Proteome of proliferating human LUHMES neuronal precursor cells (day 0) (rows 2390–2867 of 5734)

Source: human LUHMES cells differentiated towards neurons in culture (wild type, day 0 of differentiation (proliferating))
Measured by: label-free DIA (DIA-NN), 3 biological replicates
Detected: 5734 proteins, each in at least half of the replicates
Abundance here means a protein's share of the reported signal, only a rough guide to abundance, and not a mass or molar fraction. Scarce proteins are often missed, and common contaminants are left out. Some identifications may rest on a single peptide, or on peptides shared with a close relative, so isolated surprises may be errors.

| rank | gene | amount (ppm) | seen in |
| --- | --- | --- | --- |
| 2390 | LLPH | 53 | 3/3 |
| 2391 | TKFC | 52 | 3/3 |
| 2392 | GFUS | 52 | 3/3 |
| 2393 | IGBP1 | 52 | 3/3 |
| 2394 | OSBPL8 | 52 | 3/3 |
| 2395 | UXT | 52 | 3/3 |
| 2396 | PDF | 52 | 3/3 |
| 2397 | PACSIN2 | 52 | 3/3 |
| 2398 | MTFP1 | 52 | 3/3 |
| 2399 | PAK1IP1 | 52 | 3/3 |
| 2400 | MCRIP1 | 52 | 3/3 |
| 2401 | RPL37 | 52 | 3/3 |
| 2402 | PPP2R5E | 52 | 3/3 |
| 2403 | CNOT3 | 52 | 3/3 |
| 2404 | AFG2B | 52 | 3/3 |
| 2405 | PLOD1 | 52 | 3/3 |
| 2406 | NCK1 | 52 | 3/3 |
| 2407 | ADD1 | 52 | 3/3 |
| 2408 | STXBP1 | 52 | 3/3 |
| 2409 | GYG1 | 52 | 3/3 |
| 2410 | TRMT61A | 52 | 3/3 |
| 2411 | TERF2IP | 52 | 3/3 |
| 2412 | SSU72 | 52 | 3/3 |
| 2413 | DCTN4 | 52 | 3/3 |
| 2414 | PRPSAP1 | 52 | 3/3 |
| 2415 | NCKAP1 | 52 | 3/3 |
| 2416 | URB2 | 51 | 3/3 |
| 2417 | MYEF2 | 51 | 3/3 |
| 2418 | YTHDF2 | 51 | 3/3 |
| 2419 | CREBBP | 51 | 3/3 |
| 2420 | CTDP1 | 51 | 3/3 |
| 2421 | RPF1 | 51 | 3/3 |
| 2422 | DECR1 | 51 | 3/3 |
| 2423 | HPF1 | 51 | 3/3 |
| 2424 | MAP1A | 51 | 3/3 |
| 2425 | SMAD4 | 51 | 3/3 |
| 2426 | GCLM | 51 | 3/3 |
| 2427 | NRF1 | 51 | 3/3 |
| 2428 | RNASEH2B | 51 | 3/3 |
| 2429 | EIF2AK2 | 51 | 3/3 |
| 2430 | UBR7 | 51 | 3/3 |
| 2431 | UBQLN2 | 51 | 3/3 |
| 2432 | JAGN1 | 51 | 3/3 |
| 2433 | AURKA | 51 | 3/3 |
| 2434 | DFFA | 51 | 3/3 |
| 2435 | ZNF638 | 51 | 3/3 |
| 2436 | TIMM17B | 51 | 3/3 |
| 2437 | PMVK | 51 | 3/3 |
| 2438 | ADI1 | 51 | 3/3 |
| 2439 | POP1 | 51 | 3/3 |
| 2440 | NOA1 | 51 | 3/3 |
| 2441 | PLXNB2 | 51 | 3/3 |
| 2442 | EED | 51 | 3/3 |
| 2443 | CDC20 | 51 | 3/3 |
| 2444 | TXLNG | 50 | 3/3 |
| 2445 | AHCTF1 | 50 | 3/3 |
| 2446 | NDUFB6 | 50 | 3/3 |
| 2447 | COX7A2L | 50 | 3/3 |
| 2448 | PEF1 | 50 | 3/3 |
| 2449 | RUFY1 | 50 | 3/3 |
| 2450 | MAP2K6 | 50 | 3/3 |
| 2451 | EMC7 | 50 | 3/3 |
| 2452 | PFKFB3 | 50 | 3/3 |
| 2453 | OTUD6B | 50 | 3/3 |
| 2454 | PPP2R2C | 50 | 3/3 |
| 2455 | ATPAF1 | 50 | 3/3 |
| 2456 | SNX33 | 50 | 2/3 |
| 2457 | MFF | 50 | 3/3 |
| 2458 | RBM42 | 50 | 3/3 |
| 2459 | GOLIM4 | 50 | 3/3 |
| 2460 | POLE4 | 50 | 3/3 |
| 2461 | AAGAB | 50 | 3/3 |
| 2462 | NT5DC3 | 50 | 3/3 |
| 2463 | EIF4E2 | 50 | 3/3 |
| 2464 | MFN1 | 50 | 3/3 |
| 2465 | PREPL | 50 | 3/3 |
| 2466 | TRIM25 | 50 | 3/3 |
| 2467 | INTS11 | 49 | 3/3 |
| 2468 | SLC39A14 | 49 | 3/3 |
| 2469 | KTN1 | 49 | 3/3 |
| 2470 | SKIC2 | 49 | 3/3 |
| 2471 | NUDCD3 | 49 | 3/3 |
| 2472 | SMARCA1 | 49 | 3/3 |
| 2473 | FCF1 | 49 | 3/3 |
| 2474 | ZNF593 | 49 | 3/3 |
| 2475 | NEK9 | 49 | 3/3 |
| 2476 | NAXE | 49 | 3/3 |
| 2477 | CRIP2 | 49 | 3/3 |
| 2478 | DNAJC19 | 49 | 3/3 |
| 2479 | TMED4 | 49 | 3/3 |
| 2480 | TXLNA | 49 | 3/3 |
| 2481 | RBM26 | 49 | 3/3 |
| 2482 | UBE4B | 49 | 3/3 |
| 2483 | ZC3H14 | 49 | 3/3 |
| 2484 | STAT3 | 49 | 3/3 |
| 2485 | RIOK2 | 49 | 3/3 |
| 2486 | ACOT13 | 49 | 3/3 |
| 2487 | RPP40 | 49 | 3/3 |
| 2488 | GORASP2 | 49 | 3/3 |
| 2489 | SNRNP27 | 49 | 3/3 |
| 2490 | AGFG1 | 49 | 3/3 |
| 2491 | HNRNPLL | 49 | 3/3 |
| 2492 | FAM136A | 49 | 3/3 |
| 2493 | MVD | 49 | 3/3 |
| 2494 | TMEM41A | 49 | 3/3 |
| 2495 | PREB | 49 | 3/3 |
| 2496 | UBA52 | 49 | 3/3 |
| 2497 | CHEK1 | 49 | 3/3 |
| 2498 | TACO1 | 49 | 3/3 |
| 2499 | NUDT4 | 49 | 3/3 |
| 2500 | IGFBP2 | 49 | 3/3 |
| 2501 | ACO1 | 49 | 3/3 |
| 2502 | NUDT16L1 | 49 | 3/3 |
| 2503 | MEX3A | 49 | 3/3 |
| 2504 | VPS18 | 49 | 3/3 |
| 2505 | MTCH1 | 49 | 3/3 |
| 2506 | POLA2 | 49 | 3/3 |
| 2507 | IST1 | 49 | 3/3 |
| 2508 | CD151 | 48 | 3/3 |
| 2509 | SNX27 | 48 | 3/3 |
| 2510 | GMDS | 48 | 3/3 |
| 2511 | GINS1 | 48 | 3/3 |
| 2512 | EMC6 | 48 | 3/3 |
| 2513 | USP15 | 48 | 3/3 |
| 2514 | DOHH | 48 | 3/3 |
| 2515 | LANCL2 | 48 | 3/3 |
| 2516 | BRK1 | 48 | 3/3 |
| 2517 | CTR9 | 48 | 3/3 |
| 2518 | PRORP | 48 | 3/3 |
| 2519 | VPS33A | 48 | 3/3 |
| 2520 | ZW10 | 48 | 3/3 |
| 2521 | ORC5 | 48 | 3/3 |
| 2522 | FHL2 | 48 | 3/3 |
| 2523 | TMEM214 | 48 | 3/3 |
| 2524 | SEC62 | 48 | 3/3 |
| 2525 | POU3F2 | 48 | 3/3 |
| 2526 | RAD18 | 48 | 3/3 |
| 2527 | PRR3 | 48 | 3/3 |
| 2528 | TPM2 | 48 | 3/3 |
| 2529 | TARS2 | 48 | 3/3 |
| 2530 | COL2A1 | 48 | 3/3 |
| 2531 | GYS1 | 48 | 3/3 |
| 2532 | TXNDC9 | 48 | 3/3 |
| 2533 | PICALM | 48 | 3/3 |
| 2534 | WDHD1 | 48 | 3/3 |
| 2535 | DCTD | 48 | 3/3 |
| 2536 | NAA40 | 48 | 3/3 |
| 2537 | GINS4 | 48 | 3/3 |
| 2538 | CWF19L1 | 48 | 3/3 |
| 2539 | SLC4A1AP | 48 | 3/3 |
| 2540 | SLC25A24 | 48 | 3/3 |
| 2541 | RRP36 | 47 | 3/3 |
| 2542 | INCENP | 47 | 3/3 |
| 2543 | KIFBP | 47 | 3/3 |
| 2544 | BAG3 | 47 | 3/3 |
| 2545 | BCS1L | 47 | 3/3 |
| 2546 | CCDC9 | 47 | 3/3 |
| 2547 | PRKACA | 47 | 3/3 |
| 2548 | FANCI | 47 | 3/3 |
| 2549 | FRK | 47 | 2/3 |
| 2550 | UBE2E1 | 47 | 2/3 |
| 2551 | CRTAP | 47 | 3/3 |
| 2552 | ASCC3 | 47 | 3/3 |
| 2553 | USP11 | 47 | 3/3 |
| 2554 | RANBP6 | 47 | 3/3 |
| 2555 | SLC2A1 | 47 | 3/3 |
| 2556 | SEC11C | 47 | 3/3 |
| 2557 | TPX2 | 47 | 3/3 |
| 2558 | NMD3 | 47 | 3/3 |
| 2559 | OGA | 47 | 3/3 |
| 2560 | DHX16 | 47 | 3/3 |
| 2561 | SNX17 | 47 | 3/3 |
| 2562 | ACBD3 | 47 | 3/3 |
| 2563 | ESF1 | 47 | 3/3 |
| 2564 | CCNA2 | 47 | 3/3 |
| 2565 | C9orf78 | 47 | 3/3 |
| 2566 | CDKAL1 | 47 | 3/3 |
| 2567 | NDUFC2 | 47 | 3/3 |
| 2568 | TUBGCP3 | 47 | 3/3 |
| 2569 | TACC3 | 47 | 3/3 |
| 2570 | MOB4 | 47 | 3/3 |
| 2571 | APIP | 47 | 3/3 |
| 2572 | MMP3 | 47 | 2/3 |
| 2573 | ARFGAP2 | 47 | 3/3 |
| 2574 | PBK | 47 | 3/3 |
| 2575 | HSD17B7 | 47 | 3/3 |
| 2576 | CCDC137 | 47 | 3/3 |
| 2577 | TMEM43 | 46 | 3/3 |
| 2578 | CNOT7 | 46 | 3/3 |
| 2579 | CMTR1 | 46 | 3/3 |
| 2580 | PRIM1 | 46 | 3/3 |
| 2581 | TTC39C | 46 | 3/3 |
| 2582 | FOXK1 | 46 | 3/3 |
| 2583 | SNCG | 46 | 3/3 |
| 2584 | LDB1 | 46 | 3/3 |
| 2585 | SPTLC1 | 46 | 3/3 |
| 2586 | TMEM205 | 46 | 3/3 |
| 2587 | DNM3 | 46 | 3/3 |
| 2588 | YOD1 | 46 | 3/3 |
| 2589 | TACC2 | 46 | 3/3 |
| 2590 | RAP2B | 46 | 3/3 |
| 2591 | MRGBP | 46 | 3/3 |
| 2592 | PSME3IP1 | 46 | 3/3 |
| 2593 | SCYL1 | 46 | 3/3 |
| 2594 | MIEN1 | 46 | 2/3 |
| 2595 | CIAO2A | 46 | 3/3 |
| 2596 | SMN1 | 46 | 3/3 |
| 2597 | SH3GLB1 | 46 | 3/3 |
| 2598 | AUH | 46 | 3/3 |
| 2599 | SLC25A1 | 46 | 3/3 |
| 2600 | SMAP1 | 46 | 3/3 |
| 2601 | KLHL41 | 46 | 3/3 |
| 2602 | NPLOC4 | 46 | 3/3 |
| 2603 | DCAKD | 45 | 3/3 |
| 2604 | DHX29 | 45 | 3/3 |
| 2605 | UNC45A | 45 | 3/3 |
| 2606 | NDUFB3 | 45 | 3/3 |
| 2607 | PPAN | 45 | 3/3 |
| 2608 | MANSC4 | 45 | 2/3 |
| 2609 | SPAG9 | 45 | 3/3 |
| 2610 | KCTD15 | 45 | 3/3 |
| 2611 | PCM1 | 45 | 3/3 |
| 2612 | ARIH1 | 45 | 3/3 |
| 2613 | PLOD3 | 45 | 3/3 |
| 2614 | IRF2BP2 | 45 | 3/3 |
| 2615 | NDUFB7 | 45 | 3/3 |
| 2616 | CMC2 | 45 | 3/3 |
| 2617 | GEMIN6 | 45 | 3/3 |
| 2618 | GNAQ | 45 | 3/3 |
| 2619 | BCKDHB | 45 | 3/3 |
| 2620 | NUBP1 | 45 | 3/3 |
| 2621 | CAPN2 | 45 | 3/3 |
| 2622 | EI24 | 45 | 3/3 |
| 2623 | CWC22 | 45 | 3/3 |
| 2624 | NUDCD2 | 45 | 3/3 |
| 2625 | MTMR2 | 45 | 3/3 |
| 2626 | PPP1R8 | 45 | 3/3 |
| 2627 | CHMP3 | 45 | 3/3 |
| 2628 | GMPPA | 45 | 3/3 |
| 2629 | VKORC1L1 | 45 | 3/3 |
| 2630 | RBM12B | 45 | 3/3 |
| 2631 | PITHD1 | 45 | 3/3 |
| 2632 | TBCC | 45 | 3/3 |
| 2633 | CHMP2A | 45 | 3/3 |
| 2634 | CADM1 | 45 | 3/3 |
| 2635 | GON7 | 44 | 3/3 |
| 2636 | FLOT1 | 44 | 3/3 |
| 2637 | GUF1 | 44 | 3/3 |
| 2638 | SPOUT1 | 44 | 3/3 |
| 2639 | ALKBH5 | 44 | 3/3 |
| 2640 | ANAPC7 | 44 | 3/3 |
| 2641 | COASY | 44 | 3/3 |
| 2642 | NSUN5 | 44 | 3/3 |
| 2643 | FLII | 44 | 3/3 |
| 2644 | MORF4L2 | 44 | 3/3 |
| 2645 | PRRC2A | 44 | 3/3 |
| 2646 | NAPG | 44 | 3/3 |
| 2647 | LRWD1 | 44 | 3/3 |
| 2648 | ANAPC4 | 44 | 3/3 |
| 2649 | SURF2 | 44 | 3/3 |
| 2650 | PPP4R3A | 44 | 3/3 |
| 2651 | THOC5 | 44 | 3/3 |
| 2652 | KIF4A | 44 | 3/3 |
| 2653 | USP9X | 44 | 3/3 |
| 2654 | PPWD1 | 44 | 3/3 |
| 2655 | P3H1 | 44 | 3/3 |
| 2656 | KIF15 | 44 | 3/3 |
| 2657 | GMPR2 | 44 | 3/3 |
| 2658 | MRPL48 | 44 | 3/3 |
| 2659 | HBS1L | 44 | 3/3 |
| 2660 | TSG101 | 44 | 3/3 |
| 2661 | SCFD1 | 44 | 3/3 |
| 2662 | ERAL1 | 44 | 3/3 |
| 2663 | KIF2C | 44 | 3/3 |
| 2664 | PTRH2 | 44 | 3/3 |
| 2665 | ATP6V1D | 44 | 3/3 |
| 2666 | DYNC1LI2 | 43 | 3/3 |
| 2667 | SMARCAD1 | 43 | 3/3 |
| 2668 | CEP170 | 43 | 3/3 |
| 2669 | OGFOD1 | 43 | 3/3 |
| 2670 | GALM | 43 | 3/3 |
| 2671 | SH3BGRL3 | 43 | 3/3 |
| 2672 | FMR1 | 43 | 3/3 |
| 2673 | NIBAN2 | 43 | 3/3 |
| 2674 | AUP1 | 43 | 3/3 |
| 2675 | PEG10 | 43 | 3/3 |
| 2676 | MRM3 | 43 | 3/3 |
| 2677 | HGH1 | 43 | 3/3 |
| 2678 | PHPT1 | 43 | 3/3 |
| 2679 | XPO6 | 43 | 3/3 |
| 2680 | SQLE | 43 | 3/3 |
| 2681 | WBP2 | 43 | 3/3 |
| 2682 | TMEM128 | 43 | 3/3 |
| 2683 | TFIP11 | 43 | 3/3 |
| 2684 | ZC3H4 | 43 | 3/3 |
| 2685 | LIMA1 | 43 | 3/3 |
| 2686 | ARMT1 | 43 | 3/3 |
| 2687 | SERPINI1 | 43 | 3/3 |
| 2688 | TUBGCP2 | 43 | 3/3 |
| 2689 | TRAPPC4 | 43 | 3/3 |
| 2690 | CDC16 | 43 | 3/3 |
| 2691 | CCDC59 | 43 | 3/3 |
| 2692 | GATAD2B | 43 | 3/3 |
| 2693 | ASCC2 | 43 | 3/3 |
| 2694 | SEC61G | 43 | 3/3 |
| 2695 | MLH1 | 43 | 3/3 |
| 2696 | LRRK1 | 43 | 2/3 |
| 2697 | MFN2 | 43 | 3/3 |
| 2698 | MRPL53 | 43 | 3/3 |
| 2699 | VAMP2 | 43 | 3/3 |
| 2700 | UTP25 | 43 | 3/3 |
| 2701 | TRAPPC5 | 43 | 3/3 |
| 2702 | MRPL28 | 43 | 3/3 |
| 2703 | MRPL55 | 43 | 3/3 |
| 2704 | RCN2 | 43 | 3/3 |
| 2705 | UNG | 43 | 3/3 |
| 2706 | PARG | 43 | 3/3 |
| 2707 | NME7 | 43 | 3/3 |
| 2708 | THAP11 | 43 | 3/3 |
| 2709 | CYB5A | 43 | 3/3 |
| 2710 | ASPH | 43 | 3/3 |
| 2711 | CYTH2 | 43 | 3/3 |
| 2712 | GAL | 43 | 3/3 |
| 2713 | NIT2 | 43 | 3/3 |
| 2714 | BIRC5 | 43 | 3/3 |
| 2715 | NOPCHAP1 | 42 | 3/3 |
| 2716 | POLR2K | 42 | 3/3 |
| 2717 | POLR3A | 42 | 3/3 |
| 2718 | ALKBH2 | 42 | 3/3 |
| 2719 | UBL4A | 42 | 3/3 |
| 2720 | UFL1 | 42 | 3/3 |
| 2721 | MRI1 | 42 | 3/3 |
| 2722 | DPCD | 42 | 3/3 |
| 2723 | RBPJ | 42 | 3/3 |
| 2724 | DBNL | 42 | 3/3 |
| 2725 | MRPL20 | 42 | 3/3 |
| 2726 | FAH | 42 | 3/3 |
| 2727 | DUSP12 | 42 | 3/3 |
| 2728 | RAB3GAP1 | 42 | 3/3 |
| 2729 | MRFAP1 | 42 | 3/3 |
| 2730 | CNPY3 | 42 | 3/3 |
| 2731 | SEC16A | 42 | 3/3 |
| 2732 | RDH13 | 42 | 3/3 |
| 2733 | TIMM10 | 42 | 3/3 |
| 2734 | GLIPR2 | 42 | 3/3 |
| 2735 | RTCA | 42 | 3/3 |
| 2736 | RSL24D1 | 42 | 3/3 |
| 2737 | PIH1D1 | 42 | 3/3 |
| 2738 | CDK12 | 42 | 3/3 |
| 2739 | MAP2K7 | 42 | 3/3 |
| 2740 | TAF15 | 42 | 3/3 |
| 2741 | LACTB2 | 42 | 3/3 |
| 2742 | ERI3 | 42 | 3/3 |
| 2743 | DYNLT1 | 42 | 3/3 |
| 2744 | TTK | 42 | 3/3 |
| 2745 | BPHL | 41 | 3/3 |
| 2746 | PKN2 | 41 | 3/3 |
| 2747 | UQCC2 | 41 | 3/3 |
| 2748 | PPP4R2 | 41 | 3/3 |
| 2749 | SLC19A1 | 41 | 3/3 |
| 2750 | ATP6AP1 | 41 | 3/3 |
| 2751 | CIP2A | 41 | 3/3 |
| 2752 | MKRN2 | 41 | 3/3 |
| 2753 | HSDL2 | 41 | 3/3 |
| 2754 | MT-ND4 | 41 | 3/3 |
| 2755 | POLE | 41 | 3/3 |
| 2756 | MYO3B | 41 | 3/3 |
| 2757 | MAZ | 41 | 3/3 |
| 2758 | SCOC | 41 | 3/3 |
| 2759 | KGD4 | 41 | 3/3 |
| 2760 | DCK | 41 | 3/3 |
| 2761 | DNPEP | 41 | 3/3 |
| 2762 | POMP | 41 | 3/3 |
| 2763 | GATB | 41 | 3/3 |
| 2764 | TRAPPC2L | 41 | 3/3 |
| 2765 | NCS1 | 41 | 3/3 |
| 2766 | TIMELESS | 41 | 3/3 |
| 2767 | TUBA8 | 41 | 2/3 |
| 2768 | NENF | 41 | 3/3 |
| 2769 | CGGBP1 | 41 | 3/3 |
| 2770 | RPUSD2 | 41 | 3/3 |
| 2771 | RANGRF | 41 | 3/3 |
| 2772 | MAP2K3 | 41 | 3/3 |
| 2773 | CPSF4 | 41 | 3/3 |
| 2774 | SEC24A | 41 | 3/3 |
| 2775 | SMYD5 | 41 | 3/3 |
| 2776 | PYGL | 41 | 3/3 |
| 2777 | MMAB | 41 | 3/3 |
| 2778 | SMAD1 | 41 | 3/3 |
| 2779 | RBM19 | 41 | 3/3 |
| 2780 | DLGAP5 | 41 | 3/3 |
| 2781 | MT-ND1 | 41 | 3/3 |
| 2782 | ZNF609 | 41 | 3/3 |
| 2783 | FGF2 | 41 | 2/3 |
| 2784 | TIMM9 | 41 | 3/3 |
| 2785 | BAG5 | 41 | 3/3 |
| 2786 | SCLY | 41 | 3/3 |
| 2787 | REPS1 | 40 | 3/3 |
| 2788 | NCBP2AS2 | 40 | 3/3 |
| 2789 | VAV2 | 40 | 3/3 |
| 2790 | ALDH2 | 40 | 3/3 |
| 2791 | EMC3 | 40 | 3/3 |
| 2792 | MRPS14 | 40 | 3/3 |
| 2793 | CHD1 | 40 | 3/3 |
| 2794 | CTSA | 40 | 3/3 |
| 2795 | GPX8 | 40 | 3/3 |
| 2796 | CKS2 | 40 | 3/3 |
| 2797 | AKT1S1 | 40 | 3/3 |
| 2798 | WNK1 | 40 | 3/3 |
| 2799 | PPM1A | 40 | 3/3 |
| 2800 | VIRMA | 40 | 3/3 |
| 2801 | QSOX2 | 40 | 3/3 |
| 2802 | WASL | 40 | 3/3 |
| 2803 | ATOX1 | 40 | 3/3 |
| 2804 | CREB1 | 40 | 3/3 |
| 2805 | VPS45 | 40 | 3/3 |
| 2806 | GPAA1 | 40 | 3/3 |
| 2807 | IRF2BPL | 40 | 3/3 |
| 2808 | ZWILCH | 40 | 3/3 |
| 2809 | BABAM2 | 40 | 3/3 |
| 2810 | PDHX | 40 | 3/3 |
| 2811 | TOMM7 | 40 | 3/3 |
| 2812 | AACS | 40 | 3/3 |
| 2813 | MRPS30 | 40 | 3/3 |
| 2814 | SLC25A15 | 40 | 3/3 |
| 2815 | EMC4 | 40 | 3/3 |
| 2816 | MYADM | 40 | 3/3 |
| 2817 | CHMP7 | 40 | 3/3 |
| 2818 | SDHC | 40 | 3/3 |
| 2819 | RAB1B | 40 | 3/3 |
| 2820 | BPNT1 | 40 | 3/3 |
| 2821 | TSEN15 | 40 | 3/3 |
| 2822 | FAM120A | 40 | 3/3 |
| 2823 | PRMT3 | 40 | 3/3 |
| 2824 | MPP2 | 40 | 3/3 |
| 2825 | CCNB2 | 39 | 3/3 |
| 2826 | POU2F1 | 39 | 3/3 |
| 2827 | VPS16 | 39 | 3/3 |
| 2828 | POLD3 | 39 | 3/3 |
| 2829 | CCZ1B/CCZ1 | 39 | 3/3 |
| 2830 | TTC4 | 39 | 3/3 |
| 2831 | PIGU | 39 | 3/3 |
| 2832 | SLC38A5 | 39 | 3/3 |
| 2833 | NUDT9 | 39 | 3/3 |
| 2834 | GINS3 | 39 | 3/3 |
| 2835 | UBA5 | 39 | 3/3 |
| 2836 | MAP7D1 | 39 | 3/3 |
| 2837 | SF3B5 | 39 | 3/3 |
| 2838 | DHX33 | 39 | 3/3 |
| 2839 | CBX2 | 39 | 3/3 |
| 2840 | JAM3 | 39 | 3/3 |
| 2841 | SDF4 | 39 | 3/3 |
| 2842 | MPC2 | 39 | 3/3 |
| 2843 | ARPC1B | 39 | 3/3 |
| 2844 | NBEA | 39 | 3/3 |
| 2845 | PIGK | 39 | 3/3 |
| 2846 | AARS2 | 39 | 3/3 |
| 2847 | DOCK7 | 39 | 3/3 |
| 2848 | USP3 | 39 | 3/3 |
| 2849 | HLA-A | 39 | 3/3 |
| 2850 | DICER1 | 39 | 3/3 |
| 2851 | PGM3 | 39 | 3/3 |
| 2852 | DDAH1 | 39 | 3/3 |
| 2853 | MRPL32 | 39 | 3/3 |
| 2854 | PSMG3 | 39 | 3/3 |
| 2855 | TMSB4X | 39 | 2/3 |
| 2856 | INTS1 | 39 | 3/3 |
| 2857 | GSK3A | 39 | 3/3 |
| 2858 | RABEPK | 39 | 3/3 |
| 2859 | SH3GLB2 | 39 | 3/3 |
| 2860 | LNPEP | 39 | 3/3 |
| 2861 | PHAX | 39 | 3/3 |
| 2862 | B3GAT3 | 39 | 3/3 |
| 2863 | OGFR | 39 | 3/3 |
| 2864 | USP24 | 39 | 3/3 |
| 2865 | TMEM160 | 39 | 3/3 |
| 2866 | TTC9C | 39 | 3/3 |
| 2867 | GNAI1 | 39 | 3/3 |